**SERF2 Small EDRK-rich factor 2, Homo sapiens [P84101] (entries 1 to 225 of 451)**

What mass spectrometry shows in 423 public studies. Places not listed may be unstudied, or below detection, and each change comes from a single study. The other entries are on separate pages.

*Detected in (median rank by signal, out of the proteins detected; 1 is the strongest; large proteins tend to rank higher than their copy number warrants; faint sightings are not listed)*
  CHME3 cells; no. 360 of 3800 (1 study)
  hematopoietic stem cells; no. 530 of 3500 (1 study)
  synovial fibroblasts; no. 420 of 2200 (1 study)
  double-positive cells; no. 720 of 5800 (1 study)
  microglia; no. 900 of 7200 (1 study)
  SK-N-BE(2) cells; no. 930 of 7600 (1 study)
  SK-MEL-147 cells; no. 1000 of 8000 (1 study)
  neurons; no. 870 of 5800 (1 study)
  EBC-1 cells; no. 970 of 7100 (1 study)
  LS174T cells; no. 900 of 6000 (1 study)
  LPS141 cells; no. 960 of 6600 (1 study)
  prostate cancer organoids; no. 1000 of 7100 (1 study)
  BLM cells; no. 1200 of 7700 (1 study)
  epithelial cells; no. 720 of 2900 (1 study)
  PANC-1 and stellate cell co-culture; no. 670 of 2200 (1 study)
  A431 cells; no. 1300 of 7900 (1 study)
  NCI-H1975 cells; no. 1400 of 7900 (1 study)
  SGBS preadipocytes; no. 840 of 2600 (1 study)
  NCI-H2030 cells; no. 1300 of 6200 (1 study)
  neural progenitor cells; no. 1500 of 7300 (3 studies, 550 to 2200)
  leukemic stem/progenitor cells; no. 1500 of 7800 (1 study)
  SEM cells; no. 1600 of 8100 (1 study)
  imBMEP-A cells; no. 1100 of 3500 (1 study)
  telencephalic organoids; no. 1400 of 5900 (1 study)
  trophectoderm-like cells; no. 1700 of 8600 (1 study)
  myoblasts (Homo sapiens with Zika virus); no. 1000 of 3300 (1 study)
  Ishikawa cells; no. 1500 of 6800 (1 study)
  KMS-34 cells; no. 1300 of 4700 (1 study)
  SUM159PT cells; no. 1500 of 6400 (2 studies, 1200 to 1800)
  T-REx-293 cells; no. 1800 of 8900 (1 study)
  pancreatic stellate cells; no. 610 of 1000 (1 study)
  myoblasts; no. 1100 of 3400 (1 study)
  colorectal cancer organoid cells; no. 1100 of 3000 (1 study)
  colon; no. 1100 of 3100 (4 studies, 140 to 2700)
  mobilized peripheral blood CD34+ cells; no. 1900 of 8300 (1 study)
  Mono-Mac-6 cells; no. 1600 of 6000 (1 study)
  luminal progenitor cells; no. 1600 of 5800 (1 study)
  metastatic tumor; no. 980 of 2100 (1 study)
  prostate cancer cells; no. 2200 of 9600 (1 study)
  RS4;11 cells; no. 1700 of 5800 (1 study)
  MCF7 cells; no. 1700 of 6100 (14 studies, middle half 820 to 3200)
  Jurkat cells; no. 1800 of 6700 (10 studies, middle half 1200 to 2600)
  WM239A cells; no. 1900 of 7200 (1 study)
  Burkitt lymphoma tumor; no. 1600 of 4900 (1 study)
  HEL cells; no. 1700 of 5500 (1 study)
  MD55A3 cells; no. 2000 of 7700 (1 study)
  EOL-1 cells; no. 1700 of 5900 (1 study)
  SK-MEL-2 cells; no. 1800 of 6600 (1 study)
  Hs68 cells; no. 780 of 1200 (1 study)
  LNCaP cells; no. 1500 of 4300 (2 studies, 1100 to 1900)
  MRC-5 cells (Homo sapiens with Simian adenovirus Y25 with Severe acute respiratory syndrome coronavirus 2); no. 1800 of 5900 (1 study)
  HFFF-TERT fibroblasts (Homo sapiens with human cytomegalovirus); no. 2000 of 7300 (1 study)
  embryoid bodies; no. 2000 of 7200 (1 study)
  PL-21 cells; no. 1800 of 5700 (1 study)
  H9 embryonic stem cells; no. 1600 of 4600 (1 study)
  PLB-985 cells; no. 1800 of 5900 (1 study)
  T cells; no. 1500 of 4000 (3 studies, 770 to 1600)
  MRC-5 cells; no. 1800 of 5900 (1 study)
  SKM-1 cells; no. 1800 of 6000 (1 study)
  intestine; no. 1100 of 2200 (1 study)
  SiHa cells (Homo sapiens with Human papillomavirus type 16); no. 1500 of 3900 (1 study)
  podocytes; no. 1400 of 2900 (1 study)
  coronary artery endothelial cells; no. 1800 of 4800 (1 study)
  SD-1 cells; no. 1900 of 5700 (1 study)
  NB4 cells; no. 2000 of 6000 (1 study)
  THP-1 macrophages; no. 1800 of 4900 (3 studies, 860 to 1900)
  aortic smooth muscle cells; no. 1900 of 5300 (1 study)
  intermediate monocytes; no. 1700 of 4100 (1 study)
  JeKo-1 cells; no. 2000 of 5500 (1 study)
  SW620 cells; no. 2300 of 7200 (2 studies, 1700 to 2800)
  breast cell lines; no. 1300 of 2300 (1 study)
  tumor; no. 2100 of 6200 (1 study)
  MM6 cells; no. 2100 of 5900 (1 study)
  VCaP cells; no. 2200 of 6300 (2 studies, 2000 to 2400)
  143B cells; no. 1900 of 4500 (1 study)
  bronchial epithelial cells; no. 1700 of 3600 (2 studies, 880 to 2500)
  HT-1080 cells; no. 2400 of 6900 (2 studies, 1800 to 2900)
  22Rv1 cells; no. 2400 of 7000 (2 studies, 1200 to 3600)
  U937 cells; no. 2100 of 5400 (6 studies, 1300 to 3300)
  HMy2.C1R cells; no. 2500 of 7700 (1 study)
  BeWo b30 cells; no. 1800 of 4000 (1 study)
  SK-MEL-28 cells; no. 3000 of 11000 (1 study)
  bone marrow plasma cells; no. 2100 of 4900 (2 studies, 1600 to 2600)
  KG-1 cells; no. 2300 of 6000 (1 study)
  hESC-derived organoids; no. 2500 of 7200 (1 study)
  A549-ACE2 cells; no. 2200 of 5700 (3 studies, 1900 to 2600)
  QH cells; no. 1800 of 3500 (1 study)
  MDA-MB-231 cells; no. 2200 of 5100 (11 studies, middle half 1900 to 2500)
  293T cells (Homo sapiens with Severe acute respiratory syndrome coronavirus 2); no. 2600 of 7600 (1 study)
  293T cells; no. 2600 of 7600 (1 study)
  keratinocytes; no. 1900 of 3900 (4 studies, 1300 to 2300)
  lung; no. 3000 of 9800 (2 studies, 2800 to 3200)
  KG-1a cells; no. 2400 of 6000 (1 study)
  kidney tubular epithelial cells; no. 2900 of 9200 (1 study)
  brain endothelial cells; no. 2800 of 8500 (1 study)
  HEK293T cells; no. 2300 of 5700 (14 studies, middle half 1700 to 3500)
  coronary artery smooth muscle cells; no. 1900 of 3800 (1 study)
  T-ALL cells; no. 2700 of 7500 (1 study)
  OCI cells; no. 1700 of 2900 (1 study)
  HAP1 cells; no. 2600 of 7100 (7 studies, 1700 to 4900)
  AMO-1 cells; no. 1600 of 2600 (1 study)
  OCI-AML2 cells; no. 2500 of 6100 (1 study)
  lymphoma cell lines; no. 3100 of 9100 (1 study)
  A549-ACE2 cells (Homo sapiens with Severe acute respiratory syndrome-related coronavirus); no. 2400 of 5700 (1 study)
  Caco-2 cells (Homo sapiens with Severe acute respiratory syndrome coronavirus 2); no. 2500 of 6100 (2 studies, 2300 to 2800)
  N/TERT keratinocytes; no. 2200 of 4700 (1 study)
  vertebra; no. 2400 of 5700 (1 study)
  dermal fibroblasts; no. 2400 of 5700 (5 studies, 1100 to 4900)
  THP-1 cells; no. 2500 of 6100 (8 studies, middle half 1800 to 2900)
  breast; no. 2500 of 5900 (1 study)
  ME-1 cells; no. 2500 of 5800 (1 study)
  HaCaT cells; no. 2800 of 7500 (4 studies, 1300 to 5700)
  bronchial epithelial cells (Homo sapiens with Severe acute respiratory syndrome-related coronavirus); no. 2400 of 5400 (1 study)
  U2OS cells; no. 2700 of 6600 (5 studies, 2000 to 4900)
  HLE-B3 cells; no. 2200 of 4600 (1 study)
  PANC-1 cells; no. 2600 of 6600 (5 studies, 730 to 3800)
  K562 cells; no. 2700 of 6600 (10 studies, middle half 2100 to 3200)
  pericytes (Homo sapiens with Severe acute respiratory syndrome coronavirus 2); no. 2600 of 6500 (1 study)
  HepG2 cells; no. 2900 of 8000 (8 studies, middle half 1500 to 3600)
  A2780 cells; no. 2900 of 7600 (2 studies, 2500 to 3200)
  monocytes; no. 1900 of 3400 (2 studies, 1500 to 2400)
  EA.hy926 cells; no. 2900 of 7900 (2 studies, 2200 to 3700)
  endothelial colony forming cells; no. 3000 of 8300 (1 study)
  Huh7 cells (Homo sapiens with Severe acute respiratory syndrome coronavirus 2); no. 2600 of 5900 (2 studies, 2200 to 2900)
  AC16 cells; no. 2700 of 6500 (2 studies, 2200 to 3200)
  RPE1 cells; no. 2300 of 4600 (3 studies, 1500 to 3600)
  mammary epithelial and breast cancer cell lines; no. 2200 of 4300 (1 study)
  kidney endothelial cells; no. 3100 of 8500 (1 study)
  PC-3 cells; no. 2900 of 7500 (3 studies, 2100 to 3300)
  blood outgrowth endothelial cells; no. 3100 of 8300 (1 study)
  peripheral blood mononuclear cells; no. 2700 of 6500 (2 studies, 1100 to 4300)
  bronchial epithelial cells (Homo sapiens with Severe acute respiratory syndrome coronavirus 2); no. 2500 of 5400 (1 study)
  Huh7 cells (Homo sapiens with SARS coronavirus); no. 2700 of 6500 (1 study)
  AML cells; no. 2800 of 6600 (1 study)
  dermal lymphatic endothelial cells; no. 2300 of 4600 (1 study)
  HUVEC; no. 3200 of 8900 (2 studies, 2800 to 3600)
  renal proximal tubular epithelial cells; no. 3000 of 7500 (1 study)
  OCI-AML3 cells; no. 2700 of 6000 (1 study)
  HT-29 cells; no. 3200 of 8300 (4 studies, 1100 to 5000)
  HSC-6 cells; no. 2000 of 3200 (1 study)
  pericytes (Homo sapiens with Human immunodeficiency virus 1 with Severe acute respiratory syndrome coronavirus 2); no. 2800 of 6500 (1 study)
  LM3 cells; no. 2500 of 5300 (1 study)
  renal proximal tubular epithelial cells (Homo sapiens with BK polyomavirus); no. 3000 of 7500 (1 study)
  umbilical vein endothelial cells; no. 2100 of 3600 (4 studies, 1100 to 4400)
  OCI-AML5 cells; no. 2700 of 5900 (1 study)
  CD34+ hematopoietic stem/progenitor cells; no. 2900 of 7000 (1 study)
  Caco-2 cells; no. 2900 of 6800 (3 studies, 2100 to 4800)
  HK-2 cells (Homo sapiens with Severe acute respiratory syndrome coronavirus 2); no. 2300 of 4300 (1 study)
  HEK293 cells; no. 3000 of 7100 (17 studies, middle half 1600 to 3700)
  BxPC-3 cells; no. 2100 of 3400 (1 study)
  foreskin fibroblasts; no. 3000 of 7200 (1 study)
  HaCaT cells (Homo sapiens with Human alphaherpesvirus 1); no. 2900 of 6600 (1 study)
  UT-7 cells; no. 2700 of 5900 (1 study)
  liver endothelial cells; no. 3300 of 8400 (1 study)
  RCC4 cells; no. 2900 of 6300 (1 study)
  U1 cells (Homo sapiens with Human immunodeficiency virus 1); no. 2900 of 6400 (1 study)
  SW480 cells; no. 2900 of 6500 (5 studies, 2600 to 5000)
  SIG-M5 cells; no. 2800 of 5800 (1 study)
  ML-2 cells; no. 2800 of 5800 (1 study)
  aortic endothelial cells; no. 2800 of 6100 (2 studies, 1900 to 3800)
  HCT-15 cells; no. 2800 of 5900 (2 studies, 2500 to 3100)
  NLF cells; no. 2200 of 3600 (1 study)
  MM.1S cells; no. 2800 of 5600 (6 studies, 1300 to 5800)
  DAOY cells; no. 3100 of 7000 (1 study)
  LS180 cells; no. 3900 of 11000 (1 study)
  lung endothelial cells; no. 3400 of 8500 (1 study)
  C-28/I2 cells; no. 2300 of 3800 (1 study)
  Kasumi-1 cells; no. 2900 of 5900 (1 study)
  urothelial cells (Homo sapiens with BK polyomavirus); no. 3200 of 7500 (1 study)
  SK-N-SH cells (Homo sapiens with Severe acute respiratory syndrome coronavirus 2); no. 2500 of 4600 (1 study)
  soleus muscle; no. 2800 of 5800 (1 study)
  A375 cells; no. 3200 of 7400 (4 studies, 2200 to 6200)
  MEL202 R625G-DEG cells; no. 3400 of 7900 (1 study)
  urothelial cells; no. 3300 of 7500 (1 study)
  RERF-LC-KJ cells; no. 2200 of 3300 (1 study)
  SKOV3-IP1 cells; no. 3000 of 6300 (1 study)
  ABC-1 cells; no. 2200 of 3300 (1 study)
  KM12 cells; no. 2800 of 5500 (2 studies, 2400 to 3300)
  RKO cells; no. 3200 of 7000 (5 studies, 2000 to 3400)
  OKF6/TERT1 cells; no. 2500 of 4100 (1 study)
  colon goblet cells; no. 3200 of 6800 (1 study)
  MOLT-4 cells; no. 2900 of 5600 (2 studies, 1700 to 4000)
  midbrain organoids; no. 3000 of 6300 (1 study)
  NBL-S cells; no. 2400 of 3900 (1 study)
  A549-ACE2 cells (Homo sapiens with Severe acute respiratory syndrome coronavirus 2); no. 3000 of 5700 (3 studies, 2700 to 3000)
  colon organoids; no. 3400 of 7500 (1 study)
  SW1990 cells; no. 3300 of 7000 (1 study)
  iPSC-derived astrocytes; no. 3300 of 6900 (2 studies, 2700 to 3900)
  BT-474 cells; no. 3500 of 8000 (2 studies, 2500 to 4600)
  HL-60 cells; no. 3000 of 5500 (2 studies, 2000 to 3900)
  pericytes; no. 3200 of 6500 (1 study)
  ovarian tumor; no. 3400 of 7300 (3 studies, 3200 to 4300)
  mesenchymal stem cells; no. 3300 of 6900 (2 studies, 2100 to 4600)
  BJ-5ta cells; no. 3200 of 6400 (1 study)
  GP2d cells; no. 3200 of 6200 (1 study)
  pancreatic cancer cells; no. 3400 of 7000 (2 studies, 2700 to 4100)
  stem cell-derived islets; no. 2800 of 4700 (1 study)
  SET-2 cells; no. 3100 of 5900 (1 study)
  metastatic pancreatic ductal adenocarcinoma tumor; no. 3400 of 7000 (1 study)
  HPAC cells; no. 3200 of 6100 (1 study)
  AGS cells; no. 3200 of 6400 (2 studies, 3200 to 3300)
  mammary xenograft tumor (Homo sapiens with Mus musculus); no. 3700 of 8100 (1 study)
  SH-SY5Y cells; no. 3600 of 7800 (10 studies, middle half 2500 to 5100)
  breast tumor; no. 3400 of 6700 (1 study)
  T2 cells; no. 2800 of 4700 (1 study)
  HFFF-TERT fibroblasts (Homo sapiens with Human betaherpesvirus 5); no. 3600 of 7800 (1 study)
  HCT116 cells; no. 3400 of 6700 (11 studies, middle half 2900 to 3800)
  A549 cells (Homo sapiens with Severe acute respiratory syndrome coronavirus 2); no. 3200 of 6000 (2 studies, 2800 to 3600)
  Ewing sarcoma cells; no. 3500 of 7300 (1 study)
  MCF10A cells; no. 3500 of 7300 (4 studies, 2100 to 5300)
  OE33 cells; no. 2500 of 3700 (1 study)
  Huh7 cells; no. 3700 of 7900 (6 studies, 1700 to 7100)
  hepatocytes; no. 2800 of 4500 (1 study)
  CD8+ CAR-T cells; no. 3400 of 6400 (1 study)
  A549 cells; no. 3400 of 6700 (14 studies, middle half 1800 to 4200)
  NALM-6 cells; no. 3900 of 8100 (1 study)
  iPSC-derived astrocytes (Homo sapiens with JC polyomavirus); no. 3800 of 7600 (1 study)
  AC16 cells (Homo sapiens with Severe acute respiratory syndrome coronavirus 2); no. 2900 of 4400 (1 study)
  Merkel cell carcinoma xenograft tumor (Homo sapiens with Mus musculus); no. 4500 of 11000 (1 study)
  PSN1 cells; no. 4100 of 8900 (1 study)
  Calu-3 cells; no. 3800 of 7400 (1 study)
  liver spheroids; no. 3400 of 5900 (1 study)
  valve interstitial cells; no. 3800 of 7600 (1 study)
  Panc 10.05 cells; no. 3300 of 5500 (1 study)
  induced pluripotent stem cells; no. 4000 of 7800 (5 studies, 910 to 5400)